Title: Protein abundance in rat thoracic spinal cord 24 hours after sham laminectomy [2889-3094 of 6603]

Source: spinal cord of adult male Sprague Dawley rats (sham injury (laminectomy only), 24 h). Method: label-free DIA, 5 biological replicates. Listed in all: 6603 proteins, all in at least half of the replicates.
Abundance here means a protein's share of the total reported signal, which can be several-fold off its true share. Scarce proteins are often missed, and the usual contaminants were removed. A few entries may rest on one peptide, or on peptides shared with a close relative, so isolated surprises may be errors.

2889. Receptor-type tyrosine-protein phosphatase F (Ptprf) [Q64604]  33 ppm
2890. Carboxypeptidase Q (Cpq) [Q6IRK9]  33 ppm
2891. Ras-related protein Rab-3B (Rab3b) [Q63941]  33 ppm
2892. Chloride channel CLIC-like protein 1 (Clcc1) [Q9WU61]  33 ppm
2893. Density-regulated protein (Denr) [D3ZU54]  33 ppm
2894. Glycine cleavage system H protein, mitochondrial (Gcsh) [Q5I0P2]  33 ppm
2895. DnaJ homolog subfamily B member 6 (Dnajb6) [Q6AYU3]  33 ppm
2896. Autophagy related 2A (Atg2a) [D3ZT64]  33 ppm
2897. Sodium channel regulatory subunit beta-2 (Scn2b) [P54900]  33 ppm
2898. NmrA-like family domain-containing protein 1 (Nmral1) [P86172]  33 ppm
2899. Angio-associated migratory cell protein (Aamp) [G3V7V2]  33 ppm
2900. Centrosomal protein 170B (Cep170b) [A0A8I6AQA5]  33 ppm
2901. Fam134c protein (Retreg3) [B2GV94]  33 ppm
2902. Short chain dehydrogenase/reductase family 39U, member 1 (Sdr39u1) [A0A8I6AMY4]  33 ppm
2903. Regulator of nonsense transcripts 1 (Upf1) [A0A0U1RS25]  33 ppm
2904. Solute carrier family 15 member 2 (Slc15a2) [Q63424]  33 ppm
2905. alpha-1,2-Mannosidase (Man1a2) [D3ZR49]  33 ppm
2906. Phytanoyl-CoA dioxygenase domain-containing protein 1 (Phyhd1) [Q5BJP9]  33 ppm, detected in 4 of 5
2907. DIS3-like exonuclease 2 (Dis3l2) [A0A0G2K6W6]  33 ppm
2908. Ubiquinone biosynthesis O-methyltransferase, mitochondrial (Coq3) [Q63159]  33 ppm
2909. ubiquitinyl hydrolase 1 (Usp9y) [A0A0G2JZU8]  33 ppm
2910. Dedicator of cytokinesis 6 (Dock6) [A0A0G2KAH4]  33 ppm
2911. WD repeat-containing protein 37 (Wdr37) [A0A8I6AE33]  33 ppm
2912. Alsin (Als2) [P0C5Y8]  33 ppm
2913. Triokinase/FMN cyclase (Tkfc) [Q4KLZ6]  33 ppm
2914. SCY1-like protein 2 (Scyl2) [D4A1Y0]  32 ppm
2915. Rho guanine nucleotide exchange factor 9 (Arhgef9) [Q9QX73]  32 ppm
2916. Cullin-5 (Cul5) [Q9JJ31]  32 ppm
2917. Centromere/kinetochore protein zw10 homolog (Zw10) [Q4V8C2]  32 ppm
2918. CaM kinase-like vesicle-associated protein (Camkv) [Q63092]  32 ppm
2919. Tubulin-specific chaperone E (Tbce) [Q5FVQ9]  32 ppm
2920. StAR-related lipid transfer protein 7, mitochondrial (Stard7) [A0A8I6ATX5]  32 ppm
2921. Calpastatin (Cast) [P27321]  32 ppm
2922. RUN and FYVE domain containing 2 (Rufy2) [A0A0G2K4D6]  32 ppm
2923. RNA-binding protein Musashi homolog 2 (Msi2) [A0A8I6AQW7]  32 ppm
2924. LIM and senescent cell antigen-like-containing domain protein (Lims2) [A0A0G2KAE1]  32 ppm
2925. Eukaryotic translation initiation factor 3 subunit E (Eif3e) [Q641X8]  32 ppm
2926. NADH dehydrogenase (ubiquinone) complex I, assembly factor 6 (Ndufaf6) [D3ZN43]  32 ppm
2927. Probable aminopeptidase NPEPL1 (Npepl1) [D4A3E2]  32 ppm
2928. Polypeptide N-acetylgalactosaminyltransferase (Galnt16) [F1LQN1]  32 ppm
2929. Glycine receptor subunit beta (Glrb) [P20781]  32 ppm
2930. Erbin (Erbin) [A0A8I6AE43]  32 ppm
2931. UBX domain-containing protein 6 (Ubxn6) [A0A0G2K012]  32 ppm
2932. Transformer-2 protein homolog beta (Tra2b) [P62997]  32 ppm
2933. Adenosine 3'-phospho 5'-phosphosulfate transporter 1 (Slc35b2) [F7FLA1]  32 ppm
2934. E3 ubiquitin-protein ligase NEDD4 (Nedd4) [Q62940]  32 ppm
2935. ATP-dependent Clp protease proteolytic subunit (Clpp) [M0RAD5]  32 ppm
2936. RAB, member of RAS oncogene family like 2 (Rabl2) [A0A0G2QC52]  32 ppm
2937. Small nuclear ribonucleoprotein Sm D1 (Snrpd1) [A6KNE7]  32 ppm
2938. SRSF protein kinase 2 (Srpk2) [B1WBT4]  32 ppm
2939. Cytoglobin (Cygb) [Q921A4]  32 ppm
2940. Holocytochrome c-type synthase (Hccs) [D3ZL85]  32 ppm
2941. RUS family member 1 (Rusf1) [Q499P8]  32 ppm
2942. Heterogeneous nuclear ribonucleoprotein F (Hnrnpf) [Q794E4]  32 ppm
2943. Neuronal pentraxin-1 (Nptx1) [P47971]  32 ppm
2944. Vesicle transport through interaction with t-SNAREs homolog 1A (Vti1a) [Q9JI51]  32 ppm
2945. Fatty acid 2-hydroxylase (Fa2h) [Q2LAM0]  32 ppm
2946. Elongator complex protein 2 (Elp2) [Q496Z0]  32 ppm
2947. 7-methylguanosine phosphate-specific 5'-nucleotidase (Nt5c3b) [Q6AYP7]  32 ppm
2948. Pre-B-cell leukemia transcription factor-interacting protein 1 (Pbxip1) [A2VD12]  32 ppm
2949. Endophilin-A2 (Sh3gl1) [O35964]  32 ppm
2950. Large ribosomal subunit protein uL4m (Mrpl4) [D4A131]  32 ppm
2951. Interferon-induced transmembrane protein 3 (ifitm3) [P26376]  32 ppm
2952. Rho guanine nucleotide exchange factor 17 (Arhgef17) [A0A0G2JXT9]  32 ppm
2953. Golgi apparatus protein 1 (Glg1) [Q62638]  32 ppm
2954. Peptidyl-prolyl cis-trans isomerase F, mitochondrial (Ppif) [P29117]  32 ppm
2955. Gasdermin E (Gsdme) [F1MAG0]  32 ppm
2956. Polypeptide N-acetylgalactosaminyltransferase (Galnt2) [A0A8I6AU26]  32 ppm
2957. RNA-binding protein EWS (Ewsr1) [B1WC50]  31 ppm
2958. 5-oxoprolinase (Oplah) [P97608]  31 ppm
2959. NLR family member X1 (Nlrx1) [Q5FVQ8]  31 ppm
2960. Mitochondrial chaperone BCS1 (Bcs1l) [A6JVV4]  31 ppm
2961. PDZ and LIM domain protein 4 (Pdlim4) [P36202]  31 ppm
2962. Heterogeneous nuclear ribonucleoprotein U-like 1 (Hnrnpul1) [D4A962]  31 ppm
2963. Serine/threonine-protein kinase Nek7 (Nek7) [D3ZBE5]  31 ppm
2964. Rab3 GTPase-activating protein non-catalytic subunit (Rab3gap2) [Q5U1Z0]  31 ppm
2965. Haloacid dehalogenase-like hydrolase domain-containing protein 3 (Hdhd3) [A6J7V3]  31 ppm
2966. Syntenin-1 (Sdcbp) [Q9JI92]  31 ppm
2967. Squalene monooxygenase (Sqle) [P52020]  31 ppm
2968. WD repeat-containing protein 20 (Wdr20) [D3ZVJ9]  31 ppm
2969. Paraspeckle component 1 (Pspc1) [Q4KLH4]  31 ppm
2970. RBR-type E3 ubiquitin transferase (Rnf31) [E9PU29]  31 ppm
2971. Adaptor related protein complex 3 subunit sigma 1 (Ap3s1) [A0A8I6AKR4]  31 ppm
2972. glyceraldehyde-3-phosphate dehydrogenase (phosphorylating) (AABR07025010.1) [D3ZGY4]  31 ppm, detected in 4 of 5
2973. MAP7 domain-containing protein 1 (Map7d1) [A0A8I5ZM56]  31 ppm
2974. Family with sequence similarity 120 member C (Fam120c) [A0A8I6A052]  31 ppm
2975. SEC24 homolog D, COPII coat complex component (Sec24d) [G3V9S9]  31 ppm
2976. Small nuclear ribonucleoprotein G (AABR07042226.1) [A0A0G2K3V8]  31 ppm
2977. Nuclear pore complex protein Nup155 (Nup155) [P37199]  31 ppm
2978. F-box and WD repeat domain containing 11 (Fbxw11) [A0A8I6GIW9]  31 ppm
2979. Large ribosomal subunit protein uL4 (Rpl4-ps1) [A0A8I6ASF5]  31 ppm
2980. Coiled-coil domain containing 6 (Ccdc6) [D4AEK9]  31 ppm
2981. LIM and calponin homology domains 1 (Limch1) [A0A8I6AJT8]  31 ppm
2982. Lamin B2 (Lmnb2) [D3ZLC1]  31 ppm
2983. ubiquitinyl hydrolase 1 (Otulin) [B0BMY6]  31 ppm
2984. Olfactomedin-like protein 3 (Olfml3) [B0BNI5]  31 ppm
2985. Nuclear pore complex protein Nup214 (Nup214) [D4ACK1]  31 ppm
2986. Neudesin (Nenf) [Q6IUR5]  31 ppm
2987. DnaJ heat shock protein family (Hsp40) member B1 (Dnajb1) [D3ZUU5]  31 ppm
2988. LHFPL tetraspan subfamily member 2 protein (Lhfpl2) [D4A0X7]  31 ppm
2989. Liprin-alpha-3 (Ppfia3) [Q91Z79]  31 ppm
2990. Integral membrane protein 2C (Itm2c) [Q5PQL7]  31 ppm
2991. Glutathione S-transferase Mu 2 (Gstm2) [P08010]  31 ppm
2992. Gap junction beta-1 protein (Gjb1) [P08033]  31 ppm
2993. 60S ribosomal protein L37a (ENSRNOG00000071086) [A0A8I6ADZ2]  31 ppm
2994. Glucosylceramidase (Gba1) [M0R3L8]  31 ppm
2995. Regulator of G-protein signaling 17 (Rgs17) [F1M0G0]  31 ppm
2996. Plexin-A4 (Plxna4) [D3ZES7]  31 ppm
2997. Transducin-like enhancer protein 3 (Tle3) [Q9JIT3]  31 ppm
2998. Protein phosphatase 1 regulatory subunit 1B (Ppp1r1b) [Q6J4I0]  31 ppm
2999. 4'-phosphopantetheine phosphatase (Pank4) [Q923S8]  31 ppm
3000. Proteasome activator complex subunit 2 (Psme2) [Q63798]  31 ppm
3001. Mitochondrial import inner membrane translocase subunit Tim10 (Timm10) [P62074]  31 ppm
3002. Mitochondrial fission regulator 1-like (Mtfr1l) [Q5XII9]  31 ppm
3003. Rho GTPase activating protein 23 (Arhgap23) [A0A8I6AA04]  31 ppm
3004. Protein DPCD (Dpcd) [Q6AYM4]  31 ppm
3005. ER membrane protein complex subunit 4 (Emc4) [D4A0W1]  31 ppm
3006. Aspartyl/asparaginyl beta-hydroxylase (Asph) [A0A096MJA9]  30 ppm
3007. Endoplasmic reticulum-Golgi intermediate compartment protein (Ergic3) [D3ZU83]  30 ppm
3008. Striatin-3 (Strn3) [P58405]  30 ppm
3009. Transmembrane protein 151A (Tmem151a) [M0RAG0]  30 ppm
3010. Phospholipase D1 (Pld1) [P70496]  30 ppm
3011. Centrosomal protein of 76 kDa (Cep76) [G3V931]  30 ppm
3012. Protein argonaute-2 (Ago2) [Q9QZ81]  30 ppm
3013. BTB/POZ domain-containing protein KCTD3 (Kctd3) [D3ZNX0]  30 ppm
3014. Cysteine--tRNA ligase, cytoplasmic (Cars1) [A0A8I5Y9V4]  30 ppm
3015. Growth factor receptor-bound protein 10 (Grb10) [P0CE43]  30 ppm
3016. Galactokinase (Galk1) [F7EZK6]  30 ppm
3017. Serine protease HTRA1 (Htra1) [Q9QZK5]  30 ppm
3018. Cytoplasmic phosphatidylinositol transfer protein 1 (Pitpnc1) [A0A8I6AKK7]  30 ppm
3019. Phosphoglycerate mutase (Bpgm) [Q6P6G4]  30 ppm
3020. Diacylglycerol kinase beta (Dgkb) [P49621]  30 ppm
3021. PIH1 domain-containing protein 1 (Pih1d1) [Q4V7F5]  30 ppm
3022. COMM domain-containing protein 6 (Commd6) [D4A8E7]  30 ppm
3023. Polypyrimidine tract-binding protein 2 (Ptbp2) [Q66H20]  30 ppm
3024. Dishevelled associated activator of morphogenesis 2 (Daam2) [A0A8I6B158]  30 ppm
3025. Cytochrome b (Mt-cyb) [P00159]  30 ppm
3026. SNW domain-containing protein 1 (Snw1) [A0A8I5ZP60]  30 ppm
3027. Sodium-coupled neutral amino acid symporter 1 (Slc38a1) [Q9JM15]  30 ppm
3028. CAAX prenyl protease (Zmpste24) [D4A5K6]  30 ppm
3029. Tubulin tyrosine ligase like 12 (Ttll12) [D4A1Q9]  30 ppm
3030. Dolichyl-phosphate beta-glucosyltransferase (Alg5) [A6JVD5]  30 ppm
3031. Adenylate kinase isoenzyme 5 (Ak5) [M0R7U1]  30 ppm
3032. Tetraspanin (Tspan15) [B0BN23]  30 ppm
3033. Phosphoribosyl pyrophosphate synthase-associated protein 1 (Prpsap1) [Q63468]  30 ppm
3034. Collagen alpha-1(XIV) chain (Col14a1) [D3ZZT9]  30 ppm
3035. RAB11-binding protein RELCH (Relch) [A0A8I6ARP7]  30 ppm
3036. Receptor-type tyrosine-protein phosphatase epsilon (Ptpre) [B2GV87]  30 ppm
3037. Clathrin interactor 1 (Clint1) [A0A0G2JW94]  30 ppm
3038. Cysteine protease ATG4B (Atg4b) [A0A0G2QC33]  30 ppm
3039. Golgin subfamily A member 2 (Golga2) [Q62839]  30 ppm
3040. Alpha-methylacyl-CoA racemase (Amacr) [P70473]  30 ppm
3041. Serine incorporator 5 (Serinc5) [Q63175]  30 ppm
3042. Ubiquinol-cytochrome c reductase complex assembly factor 1 (Uqcc1) [Q32Q54]  30 ppm
3043. Diacylglycerol kinase zeta (Dgkz) [O08560]  30 ppm
3044. E3 ubiquitin/ISG15 ligase TRIM25 (Trim25) [D4A9N5]  30 ppm
3045. Heat shock protein beta-8 (Hspb8) [Q9EPX0]  30 ppm
3046. DNA topoisomerase 2 (Top2b) [A0A8I5Y7L4]  30 ppm
3047. Isopentenyl-diphosphate Delta-isomerase 1 (Idi1) [O35760]  30 ppm
3048. ATP-dependent translocase ABCB1 (Abcb1) [P43245]  30 ppm
3049. Bcl2-like 13 (Bcl2l13) [D3ZT71]  30 ppm
3050. Utrophin (Utrn) [G3V7L1]  30 ppm
3051. Tubulin-specific chaperone D (Tbcd) [A0A8I5ZJB6]  30 ppm
3052. Regulator of chromosome condensation (Rcc1) [B1H227]  30 ppm
3053. PDZ and LIM domain protein 5 (Pdlim5) [Q62920]  30 ppm
3054. Phosphomannomutase (Pmm1) [A6HT35]  30 ppm
3055. Laforin (Epm2a) [Q91XQ2]  30 ppm
3056. Signal peptidase complex catalytic subunit SEC11A (Sec11a) [P42667]  30 ppm
3057. LysM and putative peptidoglycan-binding domain-containing protein 1 (Lysmd1) [Q5HZA4]  30 ppm
3058. Growth arrest-specific 2 (Gas2) [G3V857]  30 ppm
3059. Protein MEMO1 (Memo1) [Q4QQR9]  30 ppm
3060. DCC-interacting protein 13-beta (Appl2) [B4F779]  30 ppm
3061. Epsin-2 (Epn2) [Q9Z1Z3]  30 ppm
3062. Protein phosphatase Mn(2+)-dependent 1K (Ppm1k) [A6K136]  30 ppm, detected in 4 of 5
3063. Protein VAC14 homolog (Vac14) [Q80W92]  30 ppm
3064. Spermatogenesis-defective protein 39 homolog (Vipas39) [Q5PQN6]  29 ppm
3065. Bcl-2-like protein 2 (Bcl2l2) [O88996]  29 ppm
3066. tRNA (32-2'-O)-methyltransferase regulator THADA (Thada) [D3ZVT2]  29 ppm
3067. Guanine nucleotide-binding protein G(I)/G(S)/G(O) subunit gamma-7 (Gng7) [P43425]  29 ppm
3068. WASH complex subunit 4 (Washc4) [D4A7I6]  29 ppm
3069. Aladin WD repeat nucleoporin (Aaas) [A0A8I5YCH6]  29 ppm
3070. RALY heterogeneous nuclear ribonucleoprotein (Raly) [A0A0G2K974]  29 ppm
3071. Peptidyl-prolyl cis-trans isomerase FKBP1B (Fkbp1b) [P97534]  29 ppm
3072. Fibronectin (Fn1) [P04937]  29 ppm
3073. Alpha-1-inhibitor 3 (A1i3) [P14046]  29 ppm
3074. Stromal interaction molecule 2 (Stim2) [D4A5X1]  29 ppm
3075. Acyl-coenzyme A thioesterase 13 (Acot13) [D3ZA93]  29 ppm
3076. G protein-coupled receptor kinase 6 (Grk6) [P97711]  29 ppm
3077. Acyl-CoA dehydrogenase family member 11 (Acad11) [B3DMA2]  29 ppm
3078. Beta-adrenergic receptor kinase 1 (Grk2) [P26817]  29 ppm
3079. Sperm antigen with calponin homology and coiled-coil domains 1 (Specc1) [A0A0G2K5D7]  29 ppm
3080. Serine/threonine-protein kinase PAK 3 (Pak3) [Q62829]  29 ppm
3081. Glycerophosphodiester phosphodiesterase domain containing 2 (Gdpd2) [D3Z9K9]  29 ppm
3082. Ubiquitin carboxyl-terminal hydrolase (Uchl5) [A0A8I6GL10]  29 ppm
3083. NAD kinase 2, mitochondrial (Nadk2) [Q1HCL7]  29 ppm
3084. EARP and GARP complex-interacting protein 1 (Eipr1) [Q5PPK9]  29 ppm
3085. Calcineurin subunit B type 1 (Ppp3r1) [P63100]  29 ppm
3086. Ubiquitin carboxyl-terminal hydrolase 12 (Usp12) [D0RB01]  29 ppm
3087. Src substrate cortactin (Cttn) [Q66HL2]  29 ppm
3088. Trafficking protein particle complex subunit 6B (Trappc6b) [D3ZES2]  29 ppm
3089. Tectonin beta-propeller repeat-containing protein 1 (Tecpr1) [Q3ZBA0]  29 ppm
3090. Methionine-R-sulfoxide reductase B2, mitochondrial (Msrb2) [Q4FZX5]  29 ppm
3091. Apoptosis regulator BAX (Bax) [Q63690]  29 ppm
3092. Thioredoxin domain-containing protein 5 (Txndc5) [D3ZZC1]  29 ppm
3093. Rho GTPase-activating protein 21 (Arhgap21) [A0A8I6GDA1]  29 ppm
3094. Myotubularin-related protein 9 (Mtmr9) [A6K6G4]  29 ppm